Apis mellifera LOC413785 (peptidylprolyl isomerase)

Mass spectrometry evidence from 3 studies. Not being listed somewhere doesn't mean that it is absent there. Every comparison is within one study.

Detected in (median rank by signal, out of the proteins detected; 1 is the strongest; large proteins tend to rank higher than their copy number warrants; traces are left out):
• sperm; no. 320 of 3400 (1 study)
• venom; no. 260 of 450 (1 study)
• whole body; no. 580 of 1700 (1 study)